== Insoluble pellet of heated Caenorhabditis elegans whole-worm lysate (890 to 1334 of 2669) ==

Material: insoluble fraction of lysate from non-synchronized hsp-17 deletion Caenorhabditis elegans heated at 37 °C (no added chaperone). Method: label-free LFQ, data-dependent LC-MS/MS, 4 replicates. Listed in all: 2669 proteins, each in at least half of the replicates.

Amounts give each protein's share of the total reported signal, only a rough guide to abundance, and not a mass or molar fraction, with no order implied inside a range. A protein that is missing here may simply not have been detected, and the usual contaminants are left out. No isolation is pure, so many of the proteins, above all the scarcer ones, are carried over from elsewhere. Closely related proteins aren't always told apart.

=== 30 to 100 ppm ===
abcf-3 (ABC transporter, class F); abts-1 (Anion exchange protein); AC3.5 (Aminopeptidase-like protein AC3.5); acbp-3 (Acyl-CoA-binding protein homolog 3); acox-3 (Acyl-coenzyme A oxidase acox-3); acs-13 (AMP-binding domain-containing protein); acs-21 (Fatty Acid CoA Synthetase family); adsl-1 (Adenylosuccinate lyase).
akap-1 (KH domain-containing protein akap-1); alh-9 (Putative aldehyde dehydrogenase family 7 member A1 homolog); allo-1 (Allophagy receptor allo-1); alp-1 (ALP/Enigma encoding); aly-1 (FoP_duplication domain-containing protein); ampd-1 (AMP deaminase); anat-1 (AANAT (Arylalkylamine N-AcetylTransferase) homolog); aos-1 (SUMO-activating enzyme subunit aos-1).
apy-1 (Apyrase apy-1); ard-1 (Alcohol/Ribitol Dehydrogenase family); arf-3 (ADP-Ribosylation Factor related); arl-1 (ADP-ribosylation factor-like protein 1); arx-4 (Probable actin-related protein 2/3 complex subunit 2); arx-5 (Probable actin-related protein 2/3 complex subunit 3); asg-1 (Probable ATP synthase subunit g 1, mitochondrial); asna-1 (ATPase asna-1).
asp-5 (Peptidase A1 domain-containing protein); asp-6 (Aspartic protease 6); B0001.4 (Probable uridine-cytidine kinase); B0035.15 (Uncharacterized protein B0035.15); B0035.3 (Macro domain-containing protein); B0416.5 (Uncharacterized protein B0416.5); B0495.5 (Uncharacterized protein B0495.5); B0495.7 (Putative endoplasmic reticulum metallopeptidase 1-A).
B0507.2 (BRO1 domain-containing protein BROX homolog); bckd-1b (Transket_pyr domain-containing protein); C01B10.11 (DUF7596 domain-containing protein); C02B10.3 (EGF-like domain-containing protein C02B10.3); C03G6.17 (DUF1248 domain-containing protein); C04F12.1 (Piwi domain-containing protein); C05C8.1 (ATP synthase subunit s, mitochondrial); C05D11.1 (Uncharacterized protein C05D11.1).
C05D11.5 (Putative hydroxypyruvate isomerase); C05D9.3 (Uncharacterized integrin beta-like protein C05D9.3); C29F5.1 (START domain-containing protein); C29F7.2 (CHK domain-containing protein); C33F10.14 (Semialdhyde_dh domain-containing protein); C35A5.8 (Exportin-7); C44B7.5 (Uncharacterized protein C44B7.5); C47B2.2 (Phosphoribosyltransferase domain-containing protein).
cbp-3 (TAZ-type domain-containing protein); ccar-1 (SAP domain-containing protein); ccdc-47 (Coiled-coil domain-containing protein 47); cdc-5l (Cell Division Cycle related); cdk-1 (Cyclin-dependent kinase 1); cdkr-3 (CDK5RAP3 protein homolog); cee-1 (Conserved Edge Expressed protein); CELE_D1054.10 (DUF1525 domain-containing protein).
CELE_D2045.2 (Proteasome component Ecm29 N-terminal domain-containing protein); CELE_F17A9.4 (Oxidored_FMN domain-containing protein); CELE_F20D1.3 (Protein Skeletor); CELE_F20G2.2 (DeHydrogenases, Short chain); CELE_F22B5.4 (Mitochondrial cytochrome c oxidase subunit VIa); CELE_F25G6.9 (Signal recognition particle 14 kDa protein); CELE_F30H5.3 (BPTI/Kunitz inhibitor domain-containing protein); CELE_F31D4.2 (Sugar phosphate phosphatase).
CELE_F32H2.7 (Coiled-coil domain-containing protein); CELE_F35A5.8 (BAR domain-containing protein); CELE_F35D11.4 (CYTH domain-containing protein); CELE_F35G12.12 (26S proteasome non-ATPase regulatory subunit 5); CELE_F37C4.6 (Amino_oxidase domain-containing protein); CELE_F38B6.4 (Trifunctional purine biosynthetic protein adenosine-3); CELE_F42G8.10 (Complex I-ESSS); CELE_F52A8.1 (Uncharacterized protein).
CELE_F54F7.3 (DUF19 domain-containing protein); CELE_F55D12.2 (CRAL-TRIO domain-containing protein); CELE_F58B3.6 (Interferon-related developmental regulator N-terminal domain-containing protein); CELE_F59C6.5 (NADH dehydrogenase [ubiquinone] 1 beta subcomplex subunit 10); CELE_H35B03.1 (START domain-containing protein); CELE_K09G1.1 (MARVEL domain-containing protein); CELE_K11H12.7 (Protein sleepless); CELE_M01G5.3 (Transmembrane protein 120 homolog).
CELE_M142.5 (AD domain-containing protein); CELE_R119.3 (DeHydrogenases, Short chain); CELE_T01C8.2 (PHB domain-containing protein); CELE_T04A11.1 (Phenazine biosynthesis-like domain-containing protein); CELE_T04G9.4 (4-phosphopantetheinyl transferase); CELE_T05H10.1 (USP domain-containing protein); CELE_T09B4.5 (Uncharacterized protein); CELE_T09B4.8 (Alanine--glyoxylate aminotransferase 2, mitochondrial).
CELE_T14G8.3 (Hypoxia up-regulated protein 1); CELE_T22B7.3 (Amidinotransferase); CELE_T23G11.7 (Vacuolar protein sorting-associated protein VTA1 homolog); CELE_T24B8.7 (Ubiquitin carboxyl-terminal hydrolase); CELE_T28D6.6 (OBG-type G domain-containing protein); CELE_W01A11.1 (Epoxide hydrolase); CELE_W03F8.4 (EKC/KEOPS complex subunit TPRKB); CELE_W06B4.2 (GlcNAc kinase).
CELE_W08F4.3 (Sigma 1-type opioid receptor); CELE_Y116A8C.27 (ATP synthase mitochondrial F1 complex assembly factor 2); CELE_Y17G7B.3 (Lactamase_B domain-containing protein); CELE_Y23H5B.5 (U3 small nucleolar RNA-associated protein 15 homolog); CELE_Y37A1B.17 (SH3 domain-containing protein); CELE_Y38E10A.17 (DUF3945 domain-containing protein); CELE_Y38E10A.22 (Armadillo-type protein); CELE_Y38F2AR.12 (Hydantoinase_B domain-containing protein).
CELE_Y47G6A.18 (Golgi phosphoprotein 3 homolog sauron); CELE_Y48G9A.9 (Tyrosine-protein phosphatase); CELE_Y51H1A.3 (NADH dehydrogenase [ubiquinone] 1 beta subcomplex subunit 8, mitochondrial); CELE_Y53G8AR.9 (C3H1-type domain-containing protein); CELE_Y54E5A.5 (Polysaccharide biosynthesis domain-containing protein); CELE_Y54H5A.2 (Protein HGH1 homolog); CELE_Y55F3AM.13 (FH2 domain-containing protein); CELE_Y55F3AR.2 (Thioredoxin domain-containing protein).
CELE_Y59A8B.8 (Gamma-soluble NSF attachment protein); CELE_Y71H2AM.6 (DNA/pantothenate metabolism flavoprotein C-terminal domain-containing protein); CELE_Y77E11A.7 (SET domain-containing protein); CELE_Y7A5A.1 (Delta(24)-sterol reductase); CELE_ZC247.1 (63 kDa sperm flagellar membrane protein); CELE_ZC443.1 (Aldo_ket_red domain-containing protein); CELE_ZK809.3 (Complex I-B17); CELE_ZK858.6 (Transmembrane 9 superfamily member).
cest-33 (Esterase cest-33); cey-3 (CSD_1 domain-containing protein); chd-7 (Chromodomain and Helicase Domain protein); clp-7 (Calpain catalytic domain-containing protein); cls-2 (Protein CLASP-2); coq-5 (2-methoxy-6-polyprenyl-1,4-benzoquinol methylase, mitochondrial); coq-6 (Ubiquinone biosynthesis monooxygenase COQ6, mitochondrial); cox-6b (Cytochrome OXidase assembly protein).
cox-7c (Cytochrome c oxidase polypeptide VIIc); cpf-1 (WD_REPEATS_REGION domain-containing protein); cpr-2 (Pept_C1 domain-containing protein); cpt-1 (Carnitine O-palmitoyltransferase); cra-1 (N-terminal acetyltransferase B complex subunit NAA25 homolog); csn-1 (COP9 signalosome complex subunit 1); csn-2 (COP9 signalosome complex subunit 2); csn-4 (COP9 signalosome complex subunit 4).
csn-6 (COP9 signalosome complex subunit 6); csq-1 (Calsequestrin); csr-1 (Piwi domain-containing protein); ctg-1 (Protein ctg-1); ctsa-1.1 (Serine carboxypeptidase ctsa-1.1); cul-2 (Cullin-2); cyc-2.1 (Cytochrome c 2.1); cyn-1 (Peptidyl-prolyl cis-trans isomerase 1).
cyn-13 (Peptidyl-prolyl cis-trans isomerase E); cysl-2 (Bifunctional L-3-cyanoalanine synthase/cysteine synthase); cysl-3 (Cysteine synthase 3); cytb-5.1 (Cytochrome b5 heme-binding domain-containing protein); dad-1 (Dolichyl-diphosphooligosaccharide--protein glycosyltransferase subunit dad-1); daf-31 (N-alpha-acetyltransferase daf-31); dao-3 (Methenyltetrahydrofolate cyclohydrolase); dcn-1 (Defective in cullin neddylation protein 1).
dcp-66 (Transcription factor dcp-66); dcs-1 (m7GpppX diphosphatase); ddx-17 (RNA helicase); ddx-19 (RNA helicase); deb-1 (Vinculin); dhp-2 (Dihydropyrimidinase 2); dhs-11 (DeHydrogenases, Short chain); dhs-15 (DeHydrogenases, Short chain).
dhs-18 (DeHydrogenases, Short chain); dhs-22 (DeHydrogenases, Short chain); dhs-30 (DeHydrogenases, Short chain); dhs-4 (DeHydrogenases, Short chain); did-2 (Doa4-Independent Degradation, homologous to yeast Did2); dim-1 (Disorganized muscle protein 1); dis-3 (Probable exosome complex exonuclease RRP44); dnj-12 (DNaJ domain (Prokaryotic heat shock protein)).
dnj-16 (J domain-containing protein); dnj-29 (J domain-containing protein); dpy-11 (Thioredoxin domain-containing protein); drh-3 (Dicer Related Helicase); dtmk-1 (Thymidylate kinase); ech-2 (Enoyl-CoA Hydratase); eftu-2 (Tr-type G domain-containing protein); egl-30 (Guanine nucleotide-binding protein subunit alpha).
eif-1 (SUI1 domain-containing protein); eif-2beta (Eukaryotic translation initiation factor 2 subunit 2); eif-6 (Eukaryotic translation initiation factor 6); emc-2 (ER membrane protein complex subunit 2); ent-2 (Equilibrative Nucleoside Transporter); ethe-1 (Lactamase_B domain-containing protein); evl-14 (Cnd1 domain-containing protein); F14E5.2 (Golgi apparatus protein 1 homolog).
F25B5.6 (Putative folylpolyglutamate synthase); F25G6.8 (Signal recognition particle 14 kDa protein); F26H9.5 (Probable phosphoserine aminotransferase); F27D4.4 (Zinc finger CCCH domain-containing protein 15 homolog); F37C4.5 (Protein F37C4.5); F37F2.2 (Probable signal recognition particle 19 kDa protein); F46F11.1 (Inositol hexakisphosphate and diphosphoinositol-pentakisphosphate kinase); F52B11.2 (Probable phosphomannomutase).
F54A3.5 (MICOS complex subunit Mic10); F58F12.1 (ATP synthase subunit delta, mitochondrial); faah-1 (Fatty acid amide hydrolase 1); fahd-1 (Oxaloacetate tautomerase fahd-1, mitochondrial); fars-2 (Phenylalanyl-tRNA synthetase); fecl-1 (FErroChelatase-Like); fkb-2 (Peptidylprolyl isomerase); fnta-1 (FarNesylTransferase, Alpha subunit).
frm-1 (Moesin/ezrin/radixin homolog 1); frm-4 (FERM domain-containing protein); gck-1 (Germinal center kinase 1); ger-1 (GDP-L-fucose synthase); gfm-1 (Elongation factor G, mitochondrial); gln-1 (Gln-synt_C domain-containing protein); glt-1 (Excitatory amino acid transporter); gly-5 (Polypeptide N-acetylgalactosaminyltransferase 5).
gmps-1 (Probable GMP synthase [glutamine-hydrolyzing]); gob-1 (Trehalose-phosphatase); got-2.1 (Aspartate aminotransferase); gpb-2 (Guanine nucleotide-binding protein subunit beta-2); gpc-2 (G protein gamma domain-containing protein); gsa-1 (G protein, Subunit Alpha); gsp-1 (Serine/threonine-protein phosphatase PP1-alpha); gst-28 (Glutathione S-Transferase).
gst-39 (Glutathione S-Transferase); gst-6 (Probable glutathione S-transferase 6); gst-7 (Probable glutathione S-transferase 7); guk-1 (Guanylate kinase); H14A12.3 (Protein rogdi homolog); hap-1 (Inosine triphosphate pyrophosphatase); hat-1 (Histone acetyltransferase type B catalytic subunit); hip-1 (TPR_REGION domain-containing protein).
his-40 (Histone H3); hmp-1 (Alpha-catenin-like protein hmp-1); hrpa-1 (Heterogeneous nuclear ribonucleoprotein A1); hsp-12.2 (Heat shock protein Hsp-12.2); hsr-9 (Protein hsr-9); hum-1 (Heavy chain, Unconventional Myosin); hxk-2 (Phosphotransferase); ile-2 (L-type lectin-like domain-containing protein).
imb-2 (Importin N-terminal domain-containing protein); immt-1 (MICOS complex subunit MIC60-1); isw-1 (Chromatin-remodeling complex ATPase chain isw-1); K12H4.5 (Uncharacterized protein K12H4.5); kin-1 (cAMP-dependent protein kinase); lam-3 (Laminin subunit alpha lam-3); lbp-6 (Fatty acid-binding protein homolog 6); let-363 (Target of rapamycin homolog).
let-70 (Ubiquitin-conjugating enzyme E2 2); letm-1 (LETM1 (Leucine zipper, EF-hand, TransMembrane mitochondrial protein) homolog); lig-1 (DNA ligase 1); lpd-9 (LiPid Depleted); lpin-1 (LNS2 domain-containing protein); lron-7 (LRRCT domain-containing protein); madd-3 (Probable dual specificity protein kinase madd-3); mak-2 (MAP kinase-activated protein kinase mak-2).
map-1 (Methionine aminopeptidase); maph-1.3 (Microtubule-Associated Protein Homolog); mccc-2 (Probable methylcrotonoyl-CoA carboxylase beta chain, mitochondrial); mcm-5 (DNA replication licensing factor mcm-5); mcm-7 (DNA replication licensing factor MCM7); mcrs-1 (FHA domain-containing protein); mct-4 (MFS domain-containing protein); mct-6 (MFS domain-containing protein).
mek-1 (Dual specificity mitogen-activated protein kinase kinase mek-1); mep-1 (MOG interacting and ectopic P-granules protein 1); metr-1 (Probable methionine synthase); mev-1 (Succinate dehydrogenase cytochrome b560 subunit, mitochondrial); mix-1 (Mitotic chromosome and X-chromosome-associated protein mix-1); mma-1 (Leucine-rich PPR motif-containing protein, mitochondrial); mpk-1 (Mitogen-activated protein kinase mpk-1); mrpl-44 (Large ribosomal subunit protein mL44).
mrps-16 (Small ribosomal subunit protein bS16m); mrps-23 (Small ribosomal subunit protein mS23); mrps-5 (Small ribosomal subunit protein uS5m); msa-1 (Microfilaria Surface-Associated protein); msh-2 (DNA_MISMATCH_REPAIR_2 domain-containing protein); myo-3 (Myosin-3); myo-6 (Myosin motor domain-containing protein); myrf-2 (Myelin regulatory factor homolog 2).
natc-2 (N-acetyltransferase domain-containing protein); ncl-1 (B-box type zinc finger protein ncl-1); ncx-2 (Sodium-calcium exchanger); ndua-12 (Probable NADH dehydrogenase [ubiquinone] 1 alpha subcomplex subunit 12); nduf-7 (Probable NADH dehydrogenase [ubiquinone] iron-sulfur protein 7, mitochondrial); ndx-7 (Putative nudix hydrolase 7); nep-22 (NEPrilysin metallopeptidase family); nex-1 (Annexin).
nex-2 (Annexin); ngp-1 (Nucleolar GTP-binding protein 2); nifk-1 (RRM domain-containing protein); nlp-77 (DUF148 domain-containing protein); npp-23 (Nuclear Pore complex Protein); npp-25 (Transmembrane protein 33 homolog); npp-8 (Nuclear Pore complex Protein); nprt-1 (Nicotinate phosphoribosyltransferase).
nrd-1 (NRD (Yeast Nuclear pre-mRNA Down-regulation) homolog); nst-1 (Guanine nucleotide-binding protein-like 3 homolog); nsun-1 (26S rRNA (cytosine-C(5))-methyltransferase nsun-1); nsun-2 (tRNA (cytosine(34)-C(5))-methyltransferase); ntl-3 (NOT2_3_5 domain-containing protein); ntl-9 (CCR4-NOT transcription complex subunit 9); nubp-1 (Cytosolic Fe-S cluster assembly factor NUBP1 homolog); nucl-1 (Nucleolin homolog 1).
nuo-3 (NADH Ubiquinone Oxidoreductase); nxf-1 (Nuclear RNA export factor 1); obr-4 (Oxysterol-binding protein); odr-8 (Ufm1-specific protease); ogt-1 (UDP-N-acetylglucosamine--peptide N-acetylglucosaminyltransferase); ostd-1 (Dolichyl-diphosphooligosaccharide--protein glycosyltransferase subunit 2); pad-1 (Protein pad-1); pah-1 (Phenylalanine-4-hydroxylase).
panl-3 (PAN2-PAN3 deadenylation complex subunit PAN3); pap-1 (Poly(A) polymerase); pcn-1 (Proliferating cell nuclear antigen); pcyt-2.1 (CTP_transf_like domain-containing protein); pdi-1 (Protein disulfide-isomerase 1); pes-7 (Patterned Expression Site); pezo-1 (Piezo-type mechanosensitive ion channel component 1); pfd-3 (Probable prefoldin subunit 3).
pfd-5 (Probable prefoldin subunit 5); pfkb-1.2 (6-phosphofructo-2-kinase/fructose-2,6-bisphosphatase); pfn-2 (Profilin-2); pfn-3 (Profilin-3); pgl-3 (Guanyl-specific ribonuclease pgl-3); pgp-2 (p-GlycoProtein related); phy-2 (Prolyl 4-hydroxylase subunit alpha-2); pinn-1 (Peptidyl-prolyl cis-trans isomerase).
pkc-1 (Protein kinase C-like 1B); pmk-1 (Mitogen-activated protein kinase pmk-1); pmk-3 (Mitogen-activated protein kinase pmk-3); pmp-2 (Peroxisomal Membrane Protein related); pmp-5 (ABC transmembrane type-1 domain-containing protein); pmt-1 (Phosphoethanolamine N-methyltransferase 1); pnk-1 (PaNtothenate Kinase); pph-5 (Serine/threonine-protein phosphatase 5).
pptr-2 (Serine/threonine protein phosphatase 2A regulatory subunit); pqn-27 (Prion-like-(Q/N-rich)-domain-bearing protein); pqn-83 (CX domain-containing protein); prdx-3 (Probable peroxiredoxin prdx-3); prp-21 (Pre-RNA processing 21); prp-3 (Yeast PRP (Splicing factor) related); prp-8 (Pre-mRNA-splicing factor 8 homolog); pycr-1 (Pyrroline-5-carboxylate reductase).
R151.8A (R151.8A protein); rab-10 (Ras-related protein Rab-10); rab-18 (Ras-related protein Rab-18); rab-35 (RAB family); rad-8 (Reticulon-4-interacting protein 1, mitochondrial); raga-1 (RAs-related GTP-binding protein A); ragc-1 (RAs-related GTP binding protein C homolog); ran-4 (Probable nuclear transport factor 2).
rap-1 (Ras-related protein Rap-1); rbc-1 (WD_REPEATS_REGION domain-containing protein); rbc-2 (RaBConnectin related); repo-1 (Matrin-type domain-containing protein); rfl-1 (NEDD8-activating enzyme E1 catalytic subunit); ric-4 (Synaptosomal-associated protein); rmd-2 (TPR_REGION domain-containing protein); rnp-2 (RNP (RRM RNA binding domain) containing).
romo-1 (Protein MGR2 homolog); rpac-40 (RPOLD domain-containing protein); rpn-12 (26S proteasome non-ATPase regulatory subunit 8); rpoa-1 (DNA-directed RNA polymerase subunit); rps-21 (Small ribosomal subunit protein eS21); rps-29 (40S ribosomal protein S29); sams-3 (Probable S-adenosylmethionine synthase 3); sar-1 (Small COPII coat GTPase SAR1).
sbds-1 (Ribosome maturation protein SBDS); scav-3 (SCAVenger receptor (CD36 family) related); scm-1 (Secretory carrier-associated membrane protein); scyl-1 (SCY1 Like pseudokinase); sdz-24 (OB domain-containing protein); sdz-8 (SKN-1 Dependent Zygotic transcript); sec-15 (Exocyst complex component 6); sek-1 (Dual specificity mitogen-activated protein kinase kinase sek-1).
sel-2 (Putative neurobeachin homolog); set-27 (SET domain-containing protein); sgt-1 (Small Glutamine-rich Tetratrico repeat protein); slc-25a10 (Mitochondrial dicarboxylate carrier); sly-1 (SLY1 homolog); snap-1 (SNAP (Soluble NSF Attachment Protein) homolog); snfc-5 (SNF chromatin remodeling Complex component); snr-6 (Probable small nuclear ribonucleoprotein E).
snrp-40.1 (WD_REPEATS_REGION domain-containing protein); snu-13 (Small nuclear ribonucleoprotein associated homolog 13); soc-2 (Leucine-rich repeat protein soc-2); spcs-3 (Signal peptidase complex subunit 3); spl-1 (Sphingosine-1-phosphate lyase); spr-5 (Lysine-specific histone demethylase 1); spt-5 (Transcription elongation factor SPT5); sqd-1 (Homologous to Drosophila SQD (Squid) protein).
src-1 (Tyrosine protein-kinase src-1); srp-6 (SERPIN domain-containing protein); SRP54 (Signal recognition particle 54 kDa protein); ssl-1 (Helicase ssl-1); sta-1 (Signal transducer and activator of transcription 1); stam-1 (Signal transducing adapter molecule 1); stdh-1 (Putative steroid dehydrogenase 1); stim-1 (Stromal interaction molecule 1).
suf-1 (Suppressor of forked homolog); sup-1 (Protein SUP-1); sur-6 (Serine/threonine-protein phosphatase 2A regulatory subunit sur-6); swan-1 (WD_REPEATS_REGION domain-containing protein); swsn-2.2 (SWI/SNF chromatin-remodeling accessory subunit 2); swsn-7 (SWI/SNF chromatin remodeling complex subunit swsn-7); syf-1 (SYF pre-mRNA splicing factor homolog); T19H12.2 (Acidic leucine-rich nuclear phosphoprotein 32-related protein 2).
T24H10.1 (Putative transcription elongation factor S-II); taap-1 (TAil-Anchored Protein); taf-5 (Transcription initiation factor TFIID subunit 5); tag-123 (Transmembrane 9 superfamily member); tbg-1 (Tubulin gamma chain); tep-1 (TEP (ThiolEster containing Protein)); tiar-1 (Cytotoxic granule-associated RNA binding protein tiar-1); tmed-10 (GOLD domain-containing protein).
tomm-40 (Mitochondrial import receptor subunit TOM40 homolog); tpa-1 (Protein kinase C-like 1); tps-2 (Alpha,alpha-trehalose-phosphate synthase [UDP-forming] 2); trap-1 (Signal sequence receptor subunit alpha); trm-1 (tRNA (guanine(26)-N(2))-dimethyltransferase); trm-2a (RRM domain-containing protein); trr-1 (Transcription-associated protein 1); tsg-101 (Tumor Susceptibility Gene homolog).
ttr-15 (Transthyretin-like protein 15); ttr-44 (TransThyretin-Related family domain); ttr-51 (TransThyretin-Related family domain); uaf-1 (Splicing factor U2AF 65 kDa subunit); ufd-2 (Ubiquitin conjugation factor E4 ufd-2); ula-1 (NEDD8-activating enzyme E1 regulatory subunit); ule-4 (UPF0375 protein ule-4); unc-104 (Kinesin-like protein unc-104).
unc-26 (Synaptojanin); unc-37 (Transcription factor unc-37); unc-64 (Syntaxin-1A homolog); vit-1 (Vitellogenin-1); vps-22 (Vacuolar-sorting protein SNF8); vps-29 (Vacuolar protein sorting-associated protein 29); vps-36 (Vacuolar protein-sorting-associated protein 36); vwa-8 (VWFA domain-containing protein).
wah-1 (Worm AIF (Apoptosis inducing factor) Homolog); wapl-1 (Wings apart-like protein homolog 1); wdfy-2 (WD repeat and FYVE domain-containing protein 2); wdr-4 (tRNA (guanine-N(7)-)-methyltransferase non-catalytic subunit); xrn-1 (5-3 exoribonuclease 1); xrn-2 (5'-3' exoribonuclease 2 homolog); Y37D8A.2 (Putative phospholipase B-like 1); Y45F10C.2 (UPF0375 protein Y45F10C.2).
Y92H12BR.3 (Uncharacterized protein Y92H12BR.3); zig-1 (Zwei Ig domain protein zig-1); zig-11 (Ig-like domain-containing protein); ZK632.12 (Uncharacterized protein ZK632.12); ZK632.4 (Probable mannose-6-phosphate isomerase).